Title: Cytochrome c oxidase assembly protein COX19 (Cox19) in Rattus norvegicus [D3ZIS5]

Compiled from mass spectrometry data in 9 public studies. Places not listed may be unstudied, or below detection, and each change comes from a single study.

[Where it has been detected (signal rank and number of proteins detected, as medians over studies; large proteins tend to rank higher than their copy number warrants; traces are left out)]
heart; #2100 of 5500 (4 studies, 1500 to 3500)
spinal cord; #2500 of 7100 (1 study)
heart left ventricle; #2100 of 3300 (1 study)
right ventricle; #3600 of 5300 (1 study)
left ventricle; #3700 of 5400 (1 study)

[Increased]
3 days of differentiation vs undifferentiated myoblasts — membrane-enriched fraction of rat L6 myoblast cell line differentiated into myotubes — 1.4× (n=3)
7-day myotubes vs undifferentiated myoblasts — membrane-enriched fraction of rat L6 myoblast cell line differentiated into myotubes — 1.6× (n=3)

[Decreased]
pregnancy (day 18 of gestation) vs non-pregnant — liver of adult female Wistar rats — 1.6× (n=7)